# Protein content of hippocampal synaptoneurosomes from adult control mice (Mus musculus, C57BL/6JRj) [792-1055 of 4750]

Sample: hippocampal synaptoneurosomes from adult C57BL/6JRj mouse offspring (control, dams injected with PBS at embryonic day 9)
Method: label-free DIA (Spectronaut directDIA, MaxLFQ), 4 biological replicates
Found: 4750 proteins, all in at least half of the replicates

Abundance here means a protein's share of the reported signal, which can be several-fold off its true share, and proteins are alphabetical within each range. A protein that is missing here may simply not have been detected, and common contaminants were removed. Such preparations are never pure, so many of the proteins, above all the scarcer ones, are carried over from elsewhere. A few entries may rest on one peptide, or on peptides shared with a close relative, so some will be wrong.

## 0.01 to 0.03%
Symbol	Known location
Abcb8	mitochondrion
Abi1	cytoplasm and nucleus
Ablim2	cytoplasm
Acaa2	mitochondrion
Acly	cytoplasm and cytosol
Acsl3	mitochondrion and peroxisome
Adcy5	cell membrane and cell projection
Add3	cytoplasm and cytoskeleton
Adgra1	membrane
Agap3	cytoplasm
Agk	mitochondrion
Agpat3	endoplasmic reticulum and nucleus
Ahsa1	cytoplasm and cytosol
Aifm3	mitochondrion
Ajm1	apical cell membrane and cell projection
Akap7	lateral cell membrane
Alcam	cell membrane and cell projection
Aldh1b1	mitochondrion
Aldh1l1	cytoplasm and cytosol
Anxa6	cytoplasm and melanosome
Ap1m1	Golgi and cytoplasmic vesicle
Apmap	membrane
Arhgef2	cytoplasm and cytoskeleton
Arl6ip5	endoplasmic reticulum and cell membrane
Asah1	lysosome and secreted
Ass1	cytoplasm and cytosol
Atad3a	mitochondrion
Atp2a3	endoplasmic reticulum and sarcoplasmic reticulum membrane
Atp6ap1	endoplasmic reticulum and cytoplasmic vesicle
Atp6v1f	cytoplasmic vesicle and secretory vesicle
Bcs1l	mitochondrion
C2cd2l	endoplasmic reticulum and cell membrane
Cap2	cell membrane
Capn5	
Cask	nucleus and cytoplasm
Ccdc127	
Cct7	cytoplasm
Cd81	cell membrane and basolateral cell membrane
Chl1	cell membrane and secreted
Chmp6	endomembrane system and endosome membrane
Cit	cytoplasm
Ckap4	endoplasmic reticulum and cell membrane
Ckmt2	mitochondrion
Clasp1	cytoplasm and cytoskeleton
Clu	secreted and nucleus
Cmpk2	mitochondrion
Cndp2	cytoplasm
Copa	cytoplasm and Golgi
Cox7c	mitochondrion
Crym	cytoplasm
Cse1l	cytoplasm and nucleus
Csnk2a1	nucleus
Csnk2b	nucleus
Ctnnd1	cell junction and adherens junction
Cycs	mitochondrion
Cyrib	membrane and mitochondrion
Ddb1	cytoplasm and nucleus
Dhrs4	peroxisome
Dhrs7b	endoplasmic reticulum
Diras2	cell membrane
Dlgap3	cell membrane and postsynaptic density
Dmtn	cytoplasm and cytosol
Dnaja1	membrane and cytoplasm
Dock3	cytoplasm
Dock4	cell membrane and cytoplasm
Dync1i1	cytoplasm and chromosome
Efhd2	membrane raft
Efr3b	cell membrane and cytoplasm
Elavl2	
Elfn2	membrane
Elmo2	cytoplasm and cytosol
Endod1	secreted
Epha7	cell membrane
Ephx1	microsome membrane and endoplasmic reticulum
Ergic1	endoplasmic reticulum and Golgi
Erlin2	endoplasmic reticulum
Faah	endoplasmic reticulum and Golgi
Fahd2a	mitochondrion
Farp1	cell membrane and synapse
Fasn	cytoplasm and melanosome
Fbxo41	
Fmnl2	
Fth1	cytoplasm and cytoplasmic vesicle
Gabarapl2	cytoplasmic vesicle and autophagosome
Gabbr2	cell membrane and postsynaptic cell membrane
Gabrb3	postsynaptic cell membrane and cell membrane
Gad1	
Gad2	cytoplasm and cytosol
Gdap1	mitochondrion and cytoplasm
Gdi2	cytoplasm and membrane
Gdpd1	cytoplasm and membrane
Glg1	cell membrane and Golgi
Glod4	mitochondrion
Gna13	membrane and melanosome
Gpc1	cell membrane and endosome
Gpc4	cell membrane and secreted
Gpx4	mitochondrion and cytoplasm
Grb2	nucleus and cytoplasm
Grin2a	cell projection and dendritic spine
Grk2	cytoplasm and cell membrane
Grm1	cell membrane and postsynaptic cell membrane
Grm2	cell membrane and synapse
Grm3	cell membrane
Gsk3b	cytoplasm and nucleus
Gstp1	cytoplasm and mitochondrion
Hapln4	secreted and extracellular space
Hibadh	mitochondrion
Hnrnpd	nucleus and cytoplasm
Hnrnpk	cytoplasm and nucleus
Hras	cell membrane and Golgi
Hsd17b11	endoplasmic reticulum and lipid droplet
Hsd17b12	endoplasmic reticulum
Hsdl1	mitochondrion
Hycc2	cytoplasm and cytosol
Hyou1	endoplasmic reticulum
Idh2	mitochondrion
Igsf21	postsynaptic cell membrane
Itgav	cell membrane and cell junction
Kbtbd11	
Kctd16	presynaptic cell membrane and postsynaptic cell membrane
Kiaa1549	membrane and cell projection
Kif5c	cytoplasm and cytoskeleton
Kpnb1	cytoplasm and nucleus
L2hgdh	mitochondrion
Lap3	cytoplasm
Lasp1	cytoplasm and cell cortex
Lman2	Golgi
Lnpk	endoplasmic reticulum
Macf1	cytoplasm and cytoskeleton
Magi2	cytoplasm and late endosome
Map6d1	Golgi and cytoplasm
Mapre2	cytoplasm and cytoskeleton
Mark2	cell membrane and lateral cell membrane
Mff	mitochondrion and peroxisome
Mfn1	mitochondrion
Mfn2	mitochondrion
Micos10	mitochondrion
Mink1	cytoplasm and postsynaptic density
Mlec	endoplasmic reticulum
Mmut	mitochondrion and cytoplasm
Mpc1	mitochondrion
Mrc2	membrane
Mtnd1	mitochondrion
Myh9	cytoplasm and cytoskeleton
Myo1d	cytoplasm and perikaryon
Nfs1	mitochondrion
Nfu1	mitochondrion and cytoplasm
Nlgn3	cell membrane and synapse
Nomo1	endoplasmic reticulum
Npepps	cytoplasm and cytosol
Nrxn2	presynaptic cell membrane
Nrxn3	presynaptic cell membrane
Ntrk2	cell membrane and endosome membrane
Ntrk3	membrane
Numbl	cytoplasm
Ogt	cytoplasm and nucleus
Pa2g4	cytoplasm and nucleus
Pacsin1	cytoplasm and cell projection
Pakap	apical cell membrane
Park7	cell membrane and cytoplasm
Pcca	mitochondrion
Pck2	mitochondrion
Pdcd6ip	cytoplasm and cytosol
Pde1a	cell projection and cilium
Pdia6	endoplasmic reticulum and cell membrane
Pdk3	mitochondrion
Pdxp	cytoplasm and cytosol
Pfkp	cytoplasm
Pfn2	cytoplasm and cytoskeleton
Pip4k2b	endoplasmic reticulum and cell membrane
Pitpnm1	cytoplasm and Golgi
Pitpnm2	endomembrane system and cytoplasm
Pkp4	cell junction and desmosome
Plce1	cytoplasm and cytosol
Por	endoplasmic reticulum
Ppfia3	cytoplasm and cytoplasmic vesicle
Ppp1r9b	cytoplasm and cytoskeleton
Ppp2cb	cytoplasm and nucleus
Praf2	endosome membrane
Prelid3a	mitochondrion
Prkcb	cytoplasm and nucleus
Prodh	mitochondrion
Psma2	cytoplasm and nucleus
Psmb6	cytoplasm and nucleus
Psmc1	cytoplasm and nucleus
Ptk2b	cytoplasm and perinuclear region
Rab12	recycling endosome membrane and lysosome
Rab39b	cell membrane and cytoplasmic vesicle membrane
Rab4b	cell membrane and early endosome membrane
Rab6a	Golgi and cytoplasmic vesicle
Rack1	cell membrane and cytoplasm
Rap1gds1	cytoplasm and cytosol
Rap2b	recycling endosome membrane
Rasal1	
Rdx	cell membrane and cytoplasm
Rgs7	cytoplasm and cytosol
Rida	cytoplasm and nucleus
Rimbp2	cell membrane and synapse
Rogdi	nucleus and presynapse
Rpl11	nucleus and nucleolus
Rpl27a	cytoplasm
Rpl29	cytoplasm
Rpl35a	cytoplasm
Rpl36	cytoplasm and cytosol
Rpl36a	cytoplasm
Rpn2	endoplasmic reticulum
Rps15a	cytoplasm and nucleus
Rtn3	endoplasmic reticulum and Golgi
Rufy3	cytoplasm and endomembrane system
Sbds	cytoplasm and nucleus
Scg2	secreted
Scn1a	cell membrane
Scn1b	cell membrane and perikaryon
Scn2b	cell membrane and cell projection
Sco1	mitochondrion
Sec22b	endoplasmic reticulum and Golgi
Sec61g	endoplasmic reticulum
Sgta	cytoplasm and nucleus
Sipa1l1	cytoplasm and cytoskeleton
Skt	cytoplasm and cytoskeleton
Slc12a2	basolateral cell membrane
Slc14a1	cell membrane and basolateral cell membrane
Slc25a11	mitochondrion
Slc25a14	mitochondrion
Slc25a25	mitochondrion
Slc25a51	mitochondrion
Slc4a10	basolateral cell membrane and apical cell membrane
Slc7a14	lysosome
Slc7a5	apical cell membrane and cell membrane
Slc9a1	cell membrane and basolateral cell membrane
Snph	membrane and synapse
Sri	cytoplasm and sarcoplasmic reticulum membrane
Stx7	early endosome membrane
Stxbp5l	cytoplasm and cell membrane
Stxbp6	cytoplasm and membrane
Sumo2/Sumo3	nucleus and pml body
Syncrip	nucleus and nucleoplasm
Synj2bp	mitochondrion and cytoplasm
Synpr	cytoplasmic vesicle and secretory vesicle
Syt12	cytoplasmic vesicle and secretory vesicle
Tagln3	
Thnsl1	
Tmem65	cell membrane and mitochondrion
Tomm20	mitochondrion
Tomm22	mitochondrion
Tprg1l	cytoplasmic vesicle and secretory vesicle
Trappc3	Golgi and endoplasmic reticulum
Trim3	cytoplasm and early endosome
Tspan7	membrane
Ttc7b	cytoplasm and cytosol
Txn	nucleus and cytoplasm
Ube2m	
Unc13a	cytoplasm and cell membrane
Upf1	cytoplasm and p-body
Usp9x	cytoplasm and cytosol
Vamp1	cytoplasmic vesicle and secretory vesicle
Vat1	cytoplasm and mitochondrion
Vcam1	cell membrane and secreted
Vps45	Golgi and endosome membrane
Vsnl1	
Vta1	cytoplasm and endosome membrane
Vwa8	mitochondrion
Wdr48	nucleus and cytoplasm
Yars1	cytoplasm and nucleus